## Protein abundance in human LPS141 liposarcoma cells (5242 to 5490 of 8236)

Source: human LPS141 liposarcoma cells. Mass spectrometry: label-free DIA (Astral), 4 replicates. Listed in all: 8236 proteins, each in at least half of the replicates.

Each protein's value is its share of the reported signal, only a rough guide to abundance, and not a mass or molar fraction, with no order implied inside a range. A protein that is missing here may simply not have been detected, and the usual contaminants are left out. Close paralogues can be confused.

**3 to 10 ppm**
ABCC5 ATP-binding cassette sub-family C member 5
ACAD8 Isobutyryl-CoA dehydrogenase, mitochondrial
ACBD5 Acyl-CoA-binding domain-containing protein 5
ACSS1 Acetyl-coenzyme A synthetase 2-like, mitochondrial
ACTR5 Actin-related protein 5
ADCY6 Adenylate cyclase type 6
ADCY7 Adenylate cyclase type 7
AHCYL2 Adenosylhomocysteinase 3
ALG11 GDP-Man:Man(3)GlcNAc(2)-PP-Dol alpha-1,2-mannosyltransferase
ALG13 UDP-N-acetylglucosamine transferase subunit ALG13
ALKBH3 Alpha-ketoglutarate-dependent dioxygenase alkB homolog 3
AMOTL2 Angiomotin-like protein 2
ANAPC5 Anaphase-promoting complex subunit 5
ANKRD44 Serine/threonine-protein phosphatase 6 regulatory ankyrin repeat subunit B
AP3M2 AP-3 complex subunit mu-2
APOBEC3G DNA dC->dU-editing enzyme APOBEC-3G
APTX Aprataxin
ARAP3 Arf-GAP with Rho-GAP domain, ANK repeat and PH domain-containing protein 3
ARHGEF11 Rho guanine nucleotide exchange factor 11
ASAP2 Arf-GAP with SH3 domain, ANK repeat and PH domain-containing protein 2
ASXL2 Putative Polycomb group protein ASXL2
ATXN3 Ataxin-3
BACH1 Transcription regulator protein BACH1
BCOR BCL-6 corepressor
BCORL1 BCL-6 corepressor-like protein 1
BICD1 Protein bicaudal D homolog 1
BPGM Bisphosphoglycerate mutase
BPHL Serine hydrolase BPHL
BTN2A1 Butyrophilin subfamily 2 member A1
C1GALT1 Glycoprotein-N-acetylgalactosamine 3-beta-galactosyltransferase 1
CARMIL2 Capping protein, Arp2/3 and myosin-I linker protein 2
CASP2 Caspase-2
CAVIN2 Caveolae-associated protein 2
CBX2 Chromobox protein homolog 2
CCDC174 Coiled-coil domain-containing protein 174
CCDC97 Coiled-coil domain-containing protein 97
CCNT2 Cyclin-T2
CD99 CD99 antigen
CDC25C M-phase inducer phosphatase 3
CDC37L1 Hsp90 co-chaperone Cdc37-like 1
CDK17 Cyclin-dependent kinase 17
CENPC Centromere protein C
CENPI Centromere protein I
CEP135 Centrosomal protein of 135 kDa
CEP170B Centrosomal protein of 170 kDa protein B
CEP350 Centrosome-associated protein 350
CEP41 Centrosomal protein of 41 kDa
CGAS Cyclic GMP-AMP synthase
CLASRP CLK4-associating serine/arginine rich protein
CLEC11A C-type lectin domain family 11 member A
CMC2 COX assembly mitochondrial protein 2 homolog
CNOT11 CCR4-NOT transcription complex subunit 11
COA1 Cytochrome c oxidase assembly factor 1 homolog
COQ4 Ubiquinone biosynthesis protein COQ4 homolog, mitochondrial
CPQ Carboxypeptidase Q
CPS1 Carbamoyl-phosphate synthase [ammonia], mitochondrial
CTU1 Cytoplasmic tRNA 2-thiolation protein 1
CWF19L2 CWF19-like protein 2
DDX28 Probable ATP-dependent RNA helicase DDX28
DENND6A Protein DENND6A
DGAT1 Diacylglycerol O-acyltransferase 1
DMAC2L ATP synthase subunit s, mitochondrial
DNLZ DNL-type zinc finger protein
DPCD Protein DPCD
DPYSL4 Dihydropyrimidinase-related protein 4
DTL Denticleless protein homolog
DTWD2 tRNA-uridine aminocarboxypropyltransferase 2
DUSP11 RNA/RNP complex-1-interacting phosphatase
EAF1 ELL-associated factor 1
EAPP E2F-associated phosphoprotein
EED Polycomb protein EED
EEF1AKMT2 EEF1A lysine methyltransferase 2
EFR3A Protein EFR3 homolog A
ELP5 Elongator complex protein 5
ENOSF1 Mitochondrial enolase superfamily member 1
EPG5 Ectopic P granules protein 5 homolog
EPM2AIP1 EPM2A-interacting protein 1
EPPK1 Epiplakin
ERC2 ERC protein 2
ERLEC1 Endoplasmic reticulum lectin 1
FAM20B Glycosaminoglycan xylosylkinase
FAM241A Uncharacterized protein FAM241A
FBH1 F-box DNA helicase 1
FBN2 Fibrillin-2
FBXL12 F-box/LRR-repeat protein 12
FCHO2 F-BAR domain only protein 2
FEM1B Protein fem-1 homolog B
FGD4 FYVE, RhoGEF and PH domain-containing protein 4
FIRRM FIGNL1-interacting regulator of recombination and mitosis
FMN1 Formin-1
GAK Cyclin-G-associated kinase
GALNT3 Polypeptide N-acetylgalactosaminyltransferase 3
GCFC2 Intron Large complex component GCFC2
GET1 Guided entry of tail-anchored proteins factor 1
GRAMD1C Protein Aster-C
GTF2H4 General transcription factor IIH subunit 4
GTPBP8 GTP-binding protein 8
HAUS5 HAUS augmin-like complex subunit 5
HAUS8 HAUS augmin-like complex subunit 8
HJURP Holliday junction recognition protein
HMGN3 High mobility group nucleosome-binding domain-containing protein 3
HMGXB4 HMG domain-containing protein 4
HOMEZ Homeobox and leucine zipper protein Homez
HSPA2 Heat shock-related 70 kDa protein 2
IAH1 Isoamyl acetate-hydrolyzing esterase 1 homolog
IFT80/TRIM59 Intraflagellar transport protein 80 homolog
INPP5F Phosphatidylinositide phosphatase SAC2
INTS10 Integrator complex subunit 10
INTS2 Integrator complex subunit 2
IP6K1 Inositol hexakisphosphate kinase 1
IREB2 Iron-responsive element-binding protein 2
ISOC2 Isochorismatase domain-containing protein 2
JADE2 E3 ubiquitin-protein ligase Jade-2
KDM1B Lysine-specific histone demethylase 2
KDM5A Lysine-specific demethylase 5A
KIF1B Kinesin-like protein KIF1B
KIF3B Kinesin-like protein KIF3B
KLHL11 Kelch-like protein 11
LARP6 La-related protein 6
LGALSL Galectin-related protein
LRRC1 Leucine-rich repeat-containing protein 1
MAD2L2 Mitotic spindle assembly checkpoint protein MAD2B
MAP2K7 Dual specificity mitogen-activated protein kinase kinase 7
MAP4K2 Mitogen-activated protein kinase kinase kinase kinase 2
MAPKAP1 Target of rapamycin complex 2 subunit MAPKAP1
MARS2 Methionine--tRNA ligase, mitochondrial
MBNL2 Muscleblind-like protein 2
MED30 Mediator of RNA polymerase II transcription subunit 30
MGAT4B Alpha-1,3-mannosyl-glycoprotein 4-beta-N-acetylglucosaminyltransferase B
MIB1 E3 ubiquitin-protein ligase MIB1
MIOS GATOR2 complex protein MIOS
MOB2 MOB kinase activator 2
MOCS3 Adenylyltransferase and sulfurtransferase MOCS3
MPP1 55 kDa erythrocyte membrane protein
MPP2 MAGUK p55 subfamily member 2
MRM1 rRNA methyltransferase 1, mitochondrial
MRPL42 Large ribosomal subunit protein mL42
MRTFB Myocardin-related transcription factor B
MSMO1 Methylsterol monooxygenase 1
MSRB3 Methionine-R-sulfoxide reductase B3
MTCL2 Microtubule cross-linking factor 2
MTERF4 Transcription termination factor 4, mitochondrial
MTFR1L Mitochondrial fission regulator 1-like
MTRES1 Mitochondrial transcription rescue factor 1
NAA20 N-alpha-acetyltransferase 20
NAA38 N-alpha-acetyltransferase 38, NatC auxiliary subunit
NAT1 Arylamine N-acetyltransferase 1
NCBP2 Nuclear cap-binding protein subunit 2
NKAP NF-kappa-B-activating protein
NMT2 Glycylpeptide N-tetradecanoyltransferase 2
NSMCE4A Non-structural maintenance of chromosomes element 4 homolog A
OCC1 Overexpressed in colon carcinoma 1 protein
PARP10 Protein mono-ADP-ribosyltransferase PARP10
PCGF2 Polycomb group RING finger protein 2
PDE4DIP Myomegalin
PDK2 [Pyruvate dehydrogenase (acetyl-transferring)] kinase isozyme 2, mitochondrial
PDZD11 PDZ domain-containing protein 11
PGS1 CDP-diacylglycerol--glycerol-3-phosphate 3-phosphatidyltransferase, mitochondrial
PHF3 PHD finger protein 3
PHLDA3 Pleckstrin homology-like domain family A member 3
PISD Phosphatidylserine decarboxylase proenzyme, mitochondrial
PKN1 Serine/threonine-protein kinase N1
PLEK2 Pleckstrin-2
PMF1 Polyamine-modulated factor 1
PPIL3 Peptidyl-prolyl cis-trans isomerase-like 3
PPP1R12C Protein phosphatase 1 regulatory subunit 12C
PPP4R3B Serine/threonine-protein phosphatase 4 regulatory subunit 3B
PRDM2 PR domain zinc finger protein 2
PRKAB1 5'-AMP-activated protein kinase subunit beta-1
PRKAG2 5'-AMP-activated protein kinase subunit gamma-2
PTER N-acetyltaurine hydrolase
PTP4A1 Protein tyrosine phosphatase type IVA 1
PTPRF Receptor-type tyrosine-protein phosphatase F
PTRH1 Peptidyl-tRNA hydrolase
QPCTL Glutaminyl-peptide cyclotransferase-like protein
QSOX1 Sulfhydryl oxidase 1
RAD51C DNA repair protein RAD51 homolog 3
RALGAPB Ral GTPase-activating protein subunit beta
RAP1GAP2 Rap1 GTPase-activating protein 2
RBKS Ribokinase
RBM23 Probable RNA-binding protein 23
RDH10 Retinol dehydrogenase 10
RPS6KA5 Ribosomal protein S6 kinase alpha-5
SBNO1 Protein strawberry notch homolog 1
SCARB1 Scavenger receptor class B member 1
SERF1A Small EDRK-rich factor 1
SIN3B Paired amphipathic helix protein Sin3b
SLC16A2 Monocarboxylate transporter 8
SLC25A17 Peroxisomal membrane protein PMP34
SLC25A29 Mitochondrial basic amino acids transporter
SLC25A33 Solute carrier family 25 member 33
SLC38A10 Solute carrier family 38 member 10
SMG5 Nonsense-mediated mRNA decay factor SMG5
SMYD4 Protein-lysine N-methyltransferase SMYD4
SORT1 Sortilin
SPHK1 Sphingosine kinase 1
SRCAP Helicase SRCAP
ST3GAL1 CMP-N-acetylneuraminate-beta-galactosamide-alpha-2,3-sialyltransferase 1
STBD1 Starch-binding domain-containing protein 1
STX10 Syntaxin-10
SUMF1 Formylglycine-generating enzyme
SUOX Sulfite oxidase, mitochondrial
TACSTD2 Tumor-associated calcium signal transducer 2
TAF10 Transcription initiation factor TFIID subunit 10
TAF4 Transcription initiation factor TFIID subunit 4
TAF6 Transcription initiation factor TFIID subunit 6
TAF6L TAF6-like RNA polymerase II p300/CBP-associated factor-associated factor 65 kDa subunit 6L
TASOR Protein TASOR
TCEAL4 Transcription elongation factor A protein-like 4
TDP1 Tyrosyl-DNA phosphodiesterase 1
TFDP1 Transcription factor Dp-1
TIFA TRAF-interacting protein with FHA domain-containing protein A
TIMELESS Protein timeless homolog
TIMM23 Mitochondrial import inner membrane translocase subunit Tim23
TIMP1 Metalloproteinase inhibitor 1
TIMP2 Metalloproteinase inhibitor 2
TMEM128 Transmembrane protein 128
TMEM50A Transmembrane protein 50A
TMUB1 Transmembrane and ubiquitin-like domain-containing protein 1
TMUB2 Transmembrane and ubiquitin-like domain-containing protein 2
TNC Tenascin
TNFAIP2 Tumor necrosis factor alpha-induced protein 2
TNFRSF10B Tumor necrosis factor receptor superfamily member 10B
TNFRSF10D Tumor necrosis factor receptor superfamily member 10D
TRAPPC2/TRAPPC2B Trafficking protein particle complex subunit 2
TRIM24 Transcription intermediary factor 1-alpha
TRPT1 tRNA 2'-phosphotransferase 1
TRPV2 Transient receptor potential cation channel subfamily V member 2
TSC1 Hamartin
TTC17 Tetratricopeptide repeat protein 17
UBE2J1 Ubiquitin-conjugating enzyme E2 J1
UBFD1 Ubiquitin domain-containing protein UBFD1
UBP1 Upstream-binding protein 1
UBQLN4 Ubiquilin-4
UBXN4 UBX domain-containing protein 4
UEVLD Ubiquitin-conjugating enzyme E2 variant 3
VAMP2 Vesicle-associated membrane protein 2
WDR35 WD repeat-containing protein 35
WDR41 WD repeat-containing protein 41
WDR54 WD repeat-containing protein 54
WDR81 WD repeat-containing protein 81
WDR89 WD repeat-containing protein 89
YIPF2 Protein YIPF2
ZFYVE26 Zinc finger FYVE domain-containing protein 26
ZHX3 Zinc fingers and homeoboxes protein 3
ZMYM2 Zinc finger MYM-type protein 2
ZMYM3 Zinc finger MYM-type protein 3
ZNF516 Zinc finger protein 516
ZNF629 Zinc finger protein 629